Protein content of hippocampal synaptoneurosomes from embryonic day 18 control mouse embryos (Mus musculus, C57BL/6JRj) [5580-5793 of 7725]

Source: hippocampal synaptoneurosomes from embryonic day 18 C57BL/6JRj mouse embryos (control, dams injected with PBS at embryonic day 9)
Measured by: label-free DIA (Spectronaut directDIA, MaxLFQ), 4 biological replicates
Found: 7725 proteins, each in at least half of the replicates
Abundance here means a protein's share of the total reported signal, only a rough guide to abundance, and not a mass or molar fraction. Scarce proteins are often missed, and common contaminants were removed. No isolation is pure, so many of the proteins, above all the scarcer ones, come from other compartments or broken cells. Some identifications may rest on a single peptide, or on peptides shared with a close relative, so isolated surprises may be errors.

gene	description	abundance (ppm)	annotated in
Pltp	Phospholipid transfer protein	7.9	secreted and nucleus
Med8	Mediator of RNA polymerase II transcription subunit 8	7.9	nucleus
Tdrd7	Tudor domain-containing protein 7	7.9	cytoplasm
Arhgef25	Rho guanine nucleotide exchange factor 25	7.9	cytoplasm and myofibril
Rims2	Regulating synaptic membrane exocytosis protein 2	7.9	synapse and synaptosome
Pheta1	Sesquipedalian-1	7.9	early endosome and recycling endosome
Mea1	Male-enhanced antigen 1	7.9	
Borcs6	BLOC-1-related complex subunit 6	7.9	lysosome
Ccdc91	Coiled-coil domain-containing protein 91	7.9	membrane and Golgi
Kiaa1671	Uncharacterized protein KIAA1671	7.9	
Nsmce3	Non-structural maintenance of chromosomes element 3 homolog	7.9	cytoplasm and nucleus
Cln8	Protein CLN8	7.9	endoplasmic reticulum
Acss2	Acetyl-coenzyme A synthetase, cytoplasmic	7.8	cytoplasm and cytosol
Mmp24	Matrix metalloproteinase-24	7.8	cell membrane and Golgi
Klhl11	Kelch-like protein 11	7.8	
Polr1g	DNA-directed RNA polymerase I subunit RPA34	7.8	nucleus and nucleolus
Fbxo2	F-box only protein 2	7.8	cytoplasm and microsome membrane
Ddx55	ATP-dependent RNA helicase DDX55	7.8	nucleus and nucleoplasm
Spata31f1b/Spata31f1c/Spata31f1d	Spermatogenesis-associated protein 31F1B	7.8	membrane
Uros	Uroporphyrinogen-III synthase	7.8	cytoplasm and cytosol
Toe1	Target of EGR1 protein 1	7.8	nucleus and nucleolus
Tomt	Transmembrane O-methyltransferase homolog	7.8	cytoplasm and endoplasmic reticulum
Stk38	Serine/threonine-protein kinase 38	7.8	nucleus and cytoplasm
Rap1gap2	Rap1 GTPase-activating protein 2	7.8	cytoplasm
Icmt	Protein-S-isoprenylcysteine O-methyltransferase	7.8	endoplasmic reticulum
Cftr	Cystic fibrosis transmembrane conductance regulator	7.8	apical cell membrane and early endosome membrane
Atp6v1g2	V-type proton ATPase subunit G 2	7.7	melanosome and cytoplasmic vesicle
Amigo1	Amphoterin-induced protein 1	7.7	cell membrane and perikaryon
Bclaf1	Bcl-2-associated transcription factor 1	7.7	cytoplasm and nucleus
Snx9	Sorting nexin-9	7.7	cytoplasmic vesicle membrane and cell membrane
Bbs4	BBSome complex member BBS4	7.7	cytoplasm and cytoskeleton
Enc1	Ectoderm-neural cortex protein 1	7.7	nucleus and cytoplasm
Lipe	Hormone-sensitive lipase	7.7	cell membrane and membrane
Washc4	WASH complex subunit 4	7.7	early endosome
Nhp2	H/ACA ribonucleoprotein complex subunit 2	7.7	nucleus and nucleolus
Slc35b3	Adenosine 3'-phospho 5'-phosphosulfate transporter 2	7.7	Golgi
Phf5a	PHD finger-like domain-containing protein 5A	7.7	nucleus
Nup214	Nuclear pore complex protein Nup214	7.7	nucleus and nuclear pore complex
Wdr54	WD repeat-containing protein 54	7.7	vesicle and cytoplasm
Mettl13	eEF1A lysine and N-terminal methyltransferase	7.7	cytoplasm and nucleus
St8sia4	CMP-N-acetylneuraminate-poly-alpha-2,8-sialyltransferase	7.7	Golgi and secreted
Kcnn2	Small conductance calcium-activated potassium channel protein 2	7.7	membrane and cytoplasm
Bcas3	BCAS3 microtubule associated cell migration factor	7.7	nucleus and cytoplasm
Lrig2	Leucine-rich repeats and immunoglobulin-like domains protein 2	7.6	cell membrane and cytoplasm
Crabp1	Cellular retinoic acid-binding protein 1	7.6	cytoplasm
Kcnip3	Calsenilin	7.6	cytoplasm and cell membrane
Ppp1r14c	Protein phosphatase 1 regulatory subunit 14C	7.6	endomembrane system
Arl2bp	ADP-ribosylation factor-like protein 2-binding protein	7.6	cytoplasm and mitochondrion
Las1l	Ribosomal biogenesis protein LAS1L	7.6	nucleus and nucleolus
Alg3	Dol-P-Man:Man(5)GlcNAc(2)-PP-Dol alpha-1,3-mannosyltransferase	7.6	endoplasmic reticulum
Chpf	Chondroitin sulfate synthase 2	7.6	Golgi and cytoplasm
Eif2b2	Translation initiation factor eIF2B subunit beta	7.6	cytoplasm and cytosol
Arhgef10l	Rho guanine nucleotide exchange factor 10-like protein	7.6	cytoplasm
Efna3	Ephrin-A3	7.6	cell membrane
Sfxn4	Sideroflexin-4	7.6	mitochondrion
Rcan1	Calcipressin-1	7.6	
Fam78b	Protein FAM78B	7.5	
Anxa4	Annexin A4	7.5	zymogen granule membrane
Rnf40	E3 ubiquitin-protein ligase BRE1B	7.5	nucleus
Ubr5	E3 ubiquitin-protein ligase UBR5	7.5	nucleus and cytoplasm
mt-Nd2	NADH-ubiquinone oxidoreductase chain 2	7.5	mitochondrion
Sardh	Sarcosine dehydrogenase, mitochondrial	7.5	mitochondrion
A2m	Alpha-2-macroglobulin-P	7.5	secreted
Fndc10	Fibronectin type III domain-containing protein 10	7.5	membrane
Taok3	Serine/threonine-protein kinase TAO3	7.5	cytoplasm and cell membrane
Naa38	N-alpha-acetyltransferase 38, NatC auxiliary subunit	7.5	cytoplasm and nucleus
C1qb	Complement C1q subcomponent subunit B	7.5	secreted and cell surface
Nebl	LIM zinc-binding domain-containing Nebulette	7.5	cytoplasm
Abca5	Cholesterol transporter ABCA5	7.5	Golgi and lysosome
Ttll1	Polyglutamylase complex subunit TTLL1	7.5	cytoplasm and cytoskeleton
Plekhj1	Pleckstrin homology domain-containing family J member 1	7.4	
Grwd1	Glutamate-rich WD repeat-containing protein 1	7.4	nucleus and nucleolus
Ncapg2	Condensin-2 complex subunit G2	7.4	nucleus
Klhdc4	Kelch domain-containing protein 4	7.4	
Ngrn	Neugrin	7.4	nucleus and secreted
Rfc1	Replication factor C subunit 1	7.4	nucleus
Etnk1	Ethanolamine kinase 1	7.4	cytoplasm
Med17	Mediator of RNA polymerase II transcription subunit 17	7.4	nucleus
IntS13	Integrator complex subunit 13	7.4	nucleus and cytoplasm
Nhlrc2	NHL repeat-containing protein 2	7.4	cytoplasm and cytosol
Nvl	Nuclear valosin-containing protein-like	7.4	nucleus and nucleolus
Hif1an	Hypoxia-inducible factor 1-alpha inhibitor	7.4	nucleus and cytoplasm
Med24	Mediator of RNA polymerase II transcription subunit 24	7.4	nucleus
Gyg1	Glycogenin-1	7.3	cytoplasm and nucleus
Crocc	Rootletin	7.3	cytoplasm and cytoskeleton
Nhlrc3	NHL repeat-containing protein 3	7.3	
Micall1	MICAL-like protein 1	7.3	recycling endosome membrane and late endosome membrane
Dicer1	Endoribonuclease Dicer	7.3	cytoplasm
Cherp	Calcium homeostasis endoplasmic reticulum protein	7.3	cytoplasm and perinuclear region
Mob1a	MOB kinase activator 1A	7.3	
Ralgapa2	Ral GTPase-activating protein subunit alpha-2	7.3	cytoplasm
Ncor2	Nuclear receptor corepressor 2	7.3	nucleus
Dnajb5	DnaJ homolog subfamily B member 5	7.3	
Tmem130	Transmembrane protein 130	7.3	Golgi
Thtpa	Thiamine-triphosphatase	7.3	cytoplasm
Gucy1a1	Guanylate cyclase soluble subunit alpha-1	7.3	cytoplasm
Gusb	Beta-glucuronidase	7.3	lysosome and endoplasmic reticulum
Vps26c	Vacuolar protein sorting-associated protein 26C	7.3	endosome
Rnf34	E3 ubiquitin-protein ligase RNF34	7.3	cell membrane and endomembrane system
Ube2f	NEDD8-conjugating enzyme UBE2F	7.3	
Rmnd5a	E3 ubiquitin-protein ligase RMND5A	7.3	nucleus and nucleoplasm
Prkx	cAMP-dependent protein kinase catalytic subunit PRKX	7.3	cytoplasm and nucleus
Lrrtm3	Leucine-rich repeat transmembrane neuronal protein 3	7.3	cell membrane and postsynaptic cell membrane
Cdk11b	Cyclin-dependent kinase 11B	7.3	
Tmem151b	Transmembrane protein 151B	7.3	membrane
Fbxo6	F-box only protein 6	7.3	cytoplasm
Kcnip2	A-type potassium channel modulatory protein KCNIP2	7.3	cell membrane
Plch1	1-phosphatidylinositol 4,5-bisphosphate phosphodiesterase eta-1	7.3	cytoplasm and membrane
Sra1	Steroid receptor RNA activator 1	7.3	nucleus and cytoplasm
Khdc4	KH homology domain-containing protein 4	7.3	nucleus and cytoplasm
Cnep1r1	Nuclear envelope phosphatase-regulatory subunit 1	7.3	nucleus and cytoplasm
Grik5	Glutamate receptor ionotropic, kainate 5	7.2	cell membrane and postsynaptic cell membrane
Pus1	Pseudouridylate synthase 1 homolog	7.2	nucleus and cytoplasm
Eogt	EGF domain-specific O-linked N-acetylglucosamine transferase	7.2	endoplasmic reticulum
Pdzd11	PDZ domain-containing protein 11	7.2	cytoplasm and cell junction
Polr2e	DNA-directed RNA polymerases I, II, and III subunit RPABC1	7.2	nucleus and nucleolus
Dgat1	Diacylglycerol O-acyltransferase 1	7.2	endoplasmic reticulum
Lrrc1	Leucine-rich repeat-containing protein 1	7.2	cytoplasm and membrane
Zfp41	Zinc finger protein 41	7.2	nucleus
Lingo3	Leucine-rich repeat and immunoglobulin-like domain-containing nogo receptor-interacting protein 3	7.2	membrane
Ace	Angiotensin-converting enzyme	7.2	cell membrane and cytoplasm
Mterf1b/Mterf1a	Transcription termination factor 1b, mitochondrial	7.2	mitochondrion
Arpc1b	Actin-related protein 2/3 complex subunit 1B	7.2	cytoplasm and cytoskeleton
Dgkg	Diacylglycerol kinase gamma	7.2	membrane and cytoplasm
Clcn2	Chloride channel protein 2	7.2	cell membrane and myelin membrane
Akap10	A-kinase anchor protein 10, mitochondrial	7.2	mitochondrion and membrane
Prr7	Proline-rich protein 7	7.2	cell membrane and postsynaptic cell membrane
Mrc1	Macrophage mannose receptor 1	7.2	endosome membrane and cell membrane
Ubr3	E3 ubiquitin-protein ligase UBR3	7.2	membrane
Mief2	Mitochondrial dynamics protein MID49	7.2	mitochondrion
Lynx1	Ly-6/neurotoxin-like protein 1	7.2	cell membrane and cell projection
Gbe1	1,4-alpha-glucan-branching enzyme	7.1	
Alas1	5-aminolevulinate synthase, non-specific, mitochondrial	7.1	mitochondrion
Sgce	Epsilon-sarcoglycan	7.1	cell membrane and sarcolemma
Pan2	PAN2-PAN3 deadenylation complex catalytic subunit Pan2	7.1	cytoplasm and p-body
Bola2	BolA-like protein 2	7.1	cytoplasm and nucleus
Wdr83os	PAT complex subunit Asterix	7.1	endoplasmic reticulum
Spin1	Spindlin-1	7.1	nucleus and cytoplasm
Pon3	Serum paraoxonase/lactonase 3	7.1	secreted and extracellular space
Cadps2	Calcium-dependent secretion activator 2	7.1	cytoplasmic vesicle membrane and synapse
Dennd4c	DENN domain-containing protein 4C	7.1	cytoplasmic vesicle membrane and cell membrane
Kif16b	Kinesin-like protein KIF16B	7.1	cytoplasm and cytoskeleton
Actr3b	Actin-related protein 3B	7.1	cytoplasm and cytoskeleton
Fgd1	FYVE, RhoGEF and PH domain-containing protein 1	7.1	cytoplasm and cell projection
Ipo8	Importin-8	7.1	cytoplasm and nucleus
Xkr6	XK-related protein 6	7.1	cell membrane
Rcbtb2	RCC1 and BTB domain-containing protein 2	7.1	cytoplasmic vesicle and secretory vesicle
COA4	Cytochrome c oxidase assembly factor 4 homolog, mitochondrial	7.1	mitochondrion
Lysmd1	LysM and putative peptidoglycan-binding domain-containing protein 1	7.1	
Abhd4	(Lyso)-N-acylphosphatidylethanolamine lipase	7.1	
Ngly1	Peptide-N(4)-(N-acetyl-beta-glucosaminyl)asparagine amidase	7.1	cytoplasm
P0C913	Overexpressed in colon carcinoma 1 protein homolog	7.1	
P4htm	Transmembrane prolyl 4-hydroxylase	7.1	endoplasmic reticulum
Hdhd5	Haloacid dehalogenase-like hydrolase domain-containing 5	7.1	
Pde4d	3',5'-cyclic-AMP phosphodiesterase 4D	7.1	cytoplasm and membrane
Rimoc1	RAB7A-interacting MON1-CCZ1 complex subunit 1	7.1	cytoplasm and cytosol
Dym	Dymeclin	7.1	cytoplasm and Golgi
Nudt14	Uridine diphosphate glucose pyrophosphatase NUDT14	7.1	cytoplasm
Fam185a	Protein FAM185A	7.1	
Aasdhppt	L-aminoadipate-semialdehyde dehydrogenase-phosphopantetheinyl transferase	7.1	cytoplasm and cytosol
Pnck	Calcium/calmodulin-dependent protein kinase type 1B	7.1	cytoplasm and nucleus
Tmco3	Transmembrane and coiled-coil domain-containing protein 3	7.1	membrane
Ptprr	Receptor-type tyrosine-protein phosphatase R	7	cell membrane and cytoplasm
Rab36	Ras-related protein Rab-36	7	Golgi
Smu1	WD40 repeat-containing protein SMU1	7	cytoplasm and nucleus
Nup133	Nuclear pore complex protein Nup133	7	nucleus and nuclear pore complex
Bbs2	BBSome complex member BBS2	7	cell projection and cilium membrane
Prpf4	U4/U6 small nuclear ribonucleoprotein Prp4	7	nucleus
Gpr27	Probable G-protein coupled receptor 27	7	cell membrane
Celf1	CUGBP Elav-like family member 1	7	nucleus and cytoplasm
Aven	Cell death regulator Aven	7	endomembrane system
Dnajb4	DnaJ homolog subfamily B member 4	7	cytoplasm and cell membrane
Sil1	Nucleotide exchange factor SIL1	7	endoplasmic reticulum
Pja2	E3 ubiquitin-protein ligase Praja-2	7	cytoplasm and cell membrane
Entrep2	Protein ENTREP2	7	membrane
Amot	Angiomotin	7	cell junction and tight junction
Kcnc1	Voltage-gated potassium channel KCNC1	7	cell membrane and cell projection
Foxk2	Forkhead box protein K2	7	nucleus and cytoplasm
Chrm2	Muscarinic acetylcholine receptor M2	7	cell membrane and postsynaptic cell membrane
Ncaph	Condensin complex subunit 2	7	nucleus and cytoplasm
Tmem164	Transmembrane protein 164	7	membrane
Mtmr6	Phosphatidylinositol-3,5-bisphosphate 3-phosphatase MTMR6	7	cytoplasm and endoplasmic reticulum
Ltn1	E3 ubiquitin-protein ligase listerin	7	cytoplasm and cytosol
Pxn	Paxillin	7	cytoplasm and cytoskeleton
Ap3s2	AP-3 complex subunit sigma-2	7	Golgi and cytoplasmic vesicle membrane
Q9D9H8	Mitochondrial protein C2orf69 homolog	7	mitochondrion
Prpf3	U4/U6 small nuclear ribonucleoprotein Prp3	6.9	nucleus
Ppm1f	Protein phosphatase 1F	6.9	
Mgme1	Mitochondrial genome maintenance exonuclease 1	6.9	mitochondrion
Tsr2	Pre-rRNA-processing protein TSR2 homolog	6.9	
Ca2	Carbonic anhydrase 2	6.9	cytoplasm and cell membrane
Spg11	Spatacsin	6.9	cytoplasm and cytosol
C3	Complement C3	6.9	secreted and cell surface
C2cd3	C2 domain-containing protein 3	6.9	cytoplasm and cytoskeleton
Blvrb	Flavin reductase (NADPH)	6.9	cytoplasm
Ap4m1	AP-4 complex subunit mu-1	6.9	Golgi and early endosome
Abcd4	Lysosomal cobalamin transporter ABCD4	6.9	endoplasmic reticulum and lysosome
Nme6	Nucleoside diphosphate kinase 6	6.9	
B4galt6	Beta-1,4-galactosyltransferase 6	6.9	Golgi
Pdzrn3	E3 ubiquitin-protein ligase PDZRN3	6.9	synapse and cytoplasm
Eef1akmt2	EEF1A lysine methyltransferase 2	6.9	cytoplasm and nucleus
Ppp1r10	Serine/threonine-protein phosphatase 1 regulatory subunit 10	6.9	nucleus and chromosome
Map2k5	Dual specificity mitogen-activated protein kinase kinase 5	6.9	cytoplasm
Patz1	POZ (BTB) and AT hook-containing zinc finger 1	6.9	nucleus
Septin4	Septin-4	6.9	cytoplasm and cell projection
Kxd1	KxDL motif-containing protein 1	6.8	lysosome
Q5EBG8	Uncharacterized protein C1orf50 homolog	6.8	
Rusc1	AP-4 complex accessory subunit RUSC1	6.8	cytoplasm and nucleus
Rprd1b	Regulation of nuclear pre-mRNA domain-containing protein 1B	6.8	nucleus
Ciao1	Probable cytosolic iron-sulfur protein assembly protein CIAO1	6.8	cytoplasm
Fiz1	Flt3-interacting zinc finger protein 1	6.8	cytoplasm and nucleus
Aga	N(4)-(beta-N-acetylglucosaminyl)-L-asparaginase	6.8	lysosome
Ift57	Intraflagellar transport protein 57 homolog	6.8	cell projection and cilium
Septin10	Septin-10	6.8	cytoplasm and cytoskeleton